ZMO1034 (Calcium-binding EF-hand-containing protein), Zymomonas mobilis

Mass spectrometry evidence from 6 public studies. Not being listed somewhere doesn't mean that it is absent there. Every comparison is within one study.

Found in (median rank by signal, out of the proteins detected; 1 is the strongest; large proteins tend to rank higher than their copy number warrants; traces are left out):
cultured cells; #200 of 1500 (6 studies, 87 to 400)

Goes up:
cellobiose-adapted growth vs glucose growth, in cell pellets of Zymomonas mobilis ZM4 expressing Caulobacter crescentus glycosyl hydrolase GH3: 5.6× (n=3)
sucrose-adapted growth vs glucose growth, in cell pellets of Zymomonas mobilis ZM4 expressing Caulobacter crescentus glycosyl hydrolase GH3: 2.4× (n=3)
cellobiose-adapted growth vs glucose growth, in extracellular fraction (culture supernatant) of Zymomonas mobilis ZM4 expressing Caulobacter crescentus glycosyl hydrolase GH3: 5.6× (n=3)
aerobic vs anaerobic growth, rich medium, stationary phase, in Zymomonas mobilis ZM4 cells grown in rich medium with glucose: 1.6× (n=3)
6 h vs first sample during ammonium-limited shift to N2 fixation, in anaerobic minimal-medium cultures of Zymomonas mobilis ZM4 grown on glucose: 1.9× (n=3)
0.15 M isobutanol vs untreated minimal medium, in Zymomonas mobilis ZM4 cultures grown anaerobically: 2× (n=4)

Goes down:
50% hydrolysate vs minimal medium, in Zymomonas mobilis ZM4 cultures grown anaerobically: 1.6× (n=3)